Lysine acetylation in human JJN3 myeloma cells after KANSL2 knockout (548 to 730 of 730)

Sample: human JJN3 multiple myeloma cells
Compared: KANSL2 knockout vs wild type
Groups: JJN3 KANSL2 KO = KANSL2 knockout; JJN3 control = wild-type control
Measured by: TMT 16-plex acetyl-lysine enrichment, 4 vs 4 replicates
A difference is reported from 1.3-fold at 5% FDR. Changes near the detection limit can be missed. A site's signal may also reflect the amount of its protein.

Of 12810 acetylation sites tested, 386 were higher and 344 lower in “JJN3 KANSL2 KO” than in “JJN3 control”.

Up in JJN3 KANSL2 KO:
gene name	site	accession	fold change	replicates agreeing
KMT2D	K3576	O14686	1.4x	4/4
CHERP	K879	Q8IWX8	1.4x	4/4
RNF114	K102	Q9Y508	1.4x	4/4
DNAJB1	K195	P25685	1.4x	4/4
NUP153	K1120	P49790	1.4x	4/4
PNISR	K730	Q8TF01	1.4x	4/4
MAEA	K38	Q7L5Y9	1.4x	4/4
RBM33	K756	Q96EV2	1.4x	4/4
KMT2C	K2802	Q8NEZ4	1.4x	4/4
RPS8	K128	P62241	1.4x	4/4
HMGB1/HMGB2	K55	P09429	1.4x	4/4
TRIM72	K317	Q6ZMU5	1.4x	4/4
NMT1	K55	P30419	1.4x	4/4
FBRS	K251	Q9HAH7	1.4x	4/4
VIM	K235	P08670	1.4x	4/4
AHNAK	K537	Q09666	1.4x	4/4
ASH2L	K312	Q9UBL3	1.4x	4/4
TMSB10	K15	P63313	1.4x	4/4
CCDC86	K212	Q9H6F5	1.4x	4/4
NCL	K324	P19338	1.4x	4/4
ASAP1	K1066	Q9ULH1	1.4x	4/4
PRRC2C	K2877	Q9Y520	1.4x	4/4
SETBP1	K817	Q9Y6X0	1.4x	4/4
TBCA	K23	O75347	1.4x	4/4
PRP4K	K170	Q13523	1.4x	4/4
PAPOLA	K650	P51003	1.4x	4/4
CSTF3	K114	Q12996	1.4x	4/4
MED13L	K739	Q71F56	1.4x	4/4
GNPAT	K643	O15228	1.4x	4/4
EP300	K14	Q09472	1.4x	4/4
TOP1	K673	P11387	1.4x	4/4
EIF3I	K91	Q13347	1.4x	4/4
FTSJ3	K233	Q8IY81	1.4x	4/4
PSMB7	K237	Q99436	1.4x	4/4
NOP2	K624	P46087	1.4x	4/4
RBM4	K139	Q9BWF3	1.4x	4/4
RPL12	K4	P30050	1.4x	4/4
SS18	K13	Q15532	1.4x	4/4
NCL	K132	P19338	1.4x	4/4
LDHB	K7	P07195	1.4x	4/4
NOP56	K505	O00567	1.4x	4/4
PNISR	K367	Q8TF01	1.4x	4/4
GGA1	K195	Q9UJY5	1.4x	4/4
ATXN7	K260	O15265	1.4x	4/4
ATP6V1G1	K21	O75348	1.4x	4/4
AHNAK	K5858	Q09666	1.4x	4/4
BCL9	K86	O00512	1.4x	4/4
YTHDC1	K88	Q96MU7	1.4x	4/4
PAK2	K288	Q13177	1.4x	4/4
EEF1D	K143	P29692	1.4x	4/4
C8orf59	K37	E5RGR5	1.4x	4/4
PUM3	K12	Q15397	1.4x	4/4
TSEN34	K123	Q9BSV6	1.4x	4/4
KMT2D	K2644	O14686	1.4x	4/4
ZNF318	K882	Q5VUA4	1.3x	4/4
HNRNPU	K9	Q00839	1.3x	4/4
NONO	K467	Q15233	1.3x	4/4
PCF11	K661	O94913	1.3x	4/4
ZNF609	K1319	O15014	1.3x	4/4
GLMN	K203	Q92990	1.3x	4/4
KMT2C	K3215	Q8NEZ4	1.3x	4/4
RRBP1	K548	Q9P2E9	1.3x	4/4
NIBAN1	K564	Q9BZQ8	1.3x	4/4
HNRNPK	K461	P61978	1.3x	4/4
ARID1A	K1830	O14497	1.3x	4/4
TRIM72	K178	Q6ZMU5	1.3x	4/4
SMARCA2	K675	P51531	1.3x	4/4
AHNAK	K3036	Q09666	1.3x	4/4
SMAP	K91	O00193	1.3x	4/4
KMT2A	K365	Q03164	1.3x	4/4
ATXN7	K257	O15265	1.3x	4/4
EDF1	K131	O60869	1.3x	4/4
PGD	K309	P52209	1.3x	4/4
PSME3IP1	K169	Q9GZU8	1.3x	4/4
NCL	K124	P19338	1.3x	4/4
MYBBP1A	K1317	Q9BQG0	1.3x	4/4
ILF2	K364	Q12905	1.3x	4/4
POLR3A	K13	O14802	1.3x	4/4
CSRP2BP	K275	A0A7I2V3N1	1.3x	4/4
BRD9	K373	Q9H8M2	1.3x	4/4
KMT2D	K2057	O14686	1.3x	4/4
CHTF18	K343	Q8WVB6	1.3x	4/4
NEDD8-MDP1	K48	S4R3E9	1.3x	4/4
UBA2	K623	Q9UBT2	1.3x	4/4
HSPD1	K301	P10809	1.3x	4/4
PSME3	K192	P61289	1.3x	4/4
ACTL6A	K60	O96019	1.3x	4/4
UBTF	K284	P17480	1.3x	4/4
RUNX3	K28	Q13761	1.3x	4/4
RPL14	K204	P50914	1.3x	4/4
NPM1	K212	P06748	1.3x	4/4
CBX3	K5	Q13185	1.3x	4/4
MKI67	K1482	P46013	1.3x	4/4
ZC3H18	K766	Q86VM9	1.3x	4/4
ZFR	K509	Q96KR1	1.3x	4/4
ALDOC	K42	P09972	1.3x	4/4
NOLC1	K76	Q14978	1.3x	4/4
UBE2K	K14	P61086	1.3x	4/4
DR1	K128	Q01658	1.3x	4/4
NPM1	K202	P06748	1.3x	4/4
SUB1	K35	P53999	1.3x	4/4
SYNRG	K513	Q9UMZ2	1.3x	4/4
C15orf39	K562	Q6ZRI6	1.3x	4/4
SRRM1	K472	Q8IYB3	1.3x	4/4
PRDX1	K35	Q06830	1.3x	4/4
SET	K83	Q01105	1.3x	4/4
IL16	K797	Q14005	1.3x	4/4
NCOA2	K785	Q15596	1.3x	4/4
NAA35	K44	Q5VZE5	1.3x	4/4
NUCKS1	K196	Q9H1E3	1.3x	4/4
MEF2C	K463	Q06413	1.3x	4/4
JADE2	K637	Q9NQC1	1.3x	4/4
RPS21	K74	P63220	1.3x	4/4

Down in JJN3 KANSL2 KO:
gene	site	protein id	fold change	replicates agreeing
TRMT11	K332	Q7Z4G4	1.4x	4/4
PIP4K2A/PIP4K2B/PIP4K2C	K375	P48426	1.4x	4/4
FAM208B	K705	A0A2R8YH03	1.4x	4/4
KANSL1	K159	Q7Z3B3	1.4x	4/4
C8orf33	K89	Q9H7E9	1.4x	4/4
MAP2	K1697	P11137	1.4x	4/4
PHF6	K173	Q8IWS0	1.4x	4/4
ARCN1	K233	P48444	1.4x	4/4
MAP4	K838	P27816	1.4x	4/4
CLIP1	K35	P30622	1.4x	4/4
PRPF8	K769	Q6P2Q9	1.4x	4/4
MECP2	K219	P51608	1.4x	4/4
HDDC3	K97	Q8N4P3	1.4x	4/4
FRG1	K15	Q14331	1.4x	4/4
DDX3X	K130	O00571	1.4x	4/4
CPT2	K189	P23786	1.4x	4/4
SLC25A12/SLC25A13	K406	O75746	1.4x	4/4
GLO1	K151	Q04760	1.4x	4/4
EXOSC10	K591	Q01780	1.4x	4/4
PPIL2	K482	Q13356	1.4x	4/4
CAMK4	K315	Q16566	1.4x	4/4
C8orf33	K69	Q9H7E9	1.4x	4/4
PPP2R1A/PPP2R1B	K188	P30153	1.4x	4/4
GTF2H1	K240	P32780	1.4x	4/4
HMG20B	K43	Q9P0W2	1.4x	4/4
MMUT	K212	P22033	1.4x	4/4
SCP2	K132	P22307	1.4x	4/4
HNRNPH2	K14	P55795	1.4x	4/4
POLD3	K203	Q15054	1.4x	4/4
PRKRA	K187	O75569	1.4x	4/4
CFDP1	K230	Q9UEE9	1.4x	4/4
O00370	K686	O00370	1.4x	4/4
OPA1	K797	O60313	1.4x	4/4
THOC2	K1384	Q8NI27	1.4x	4/4
EEF1A1P5	K392	Q5VTE0	1.3x	4/4
TECR	K60	Q9NZ01	1.3x	4/4
PRPF40B	K838	Q6NWY9	1.3x	4/4
MESD	K85	Q14696	1.3x	4/4
GCDH	K371	Q92947	1.3x	4/4
UBN2	K1148	Q6ZU65	1.3x	4/4
TP53BP1	K1626	Q12888	1.3x	4/4
LSP1	K310	P33241	1.3x	4/4
FKBP5	K441	Q13451	1.3x	4/4
TFAM	K118	Q00059	1.3x	4/4
ERCC1	K243	P07992	1.3x	4/4
CHEK2	K534	O96017	1.3x	4/4
MYBL2	K648	P10244	1.3x	4/4
ERI1	K52	Q8IV48	1.3x	4/4
FRA10AC1	K36	Q70Z53	1.3x	4/4
SP110	K199	Q9HB58	1.3x	4/4
EIF4G1	K646	Q04637	1.3x	4/4
SDHB	K123	P21912	1.3x	4/4
BOD1L1	K616	Q8NFC6	1.3x	4/4
ATP5F1A	K175	P25705	1.3x	4/4
VEZF1	K66	Q14119	1.3x	4/4
TIMM44	K249	O43615	1.3x	4/4
ZMYND11	K441	Q15326	1.3x	4/4
RAP1A	K149	P62834	1.3x	4/4
MARK2	K641	Q7KZI7	1.3x	4/4
NSD3	K413	Q9BZ95	1.3x	4/4
PSAT1	K116	Q9Y617	1.3x	4/4
ARHGEF18	K1238	Q6ZSZ5	1.3x	4/4
PLS3	K545	P13797	1.3x	4/4
NSD2	K573	O96028	1.3x	4/4
TCP1	K272	P17987	1.3x	4/4
VPS53	K133	Q5VIR6	1.3x	4/4
CD2AP	K359	Q9Y5K6	1.3x	4/4
DDX39A	K187	O00148	1.3x	4/4
LSM14A	K174	Q8ND56	1.3x	4/4
FANCI	K1232	Q9NVI1	1.3x	4/4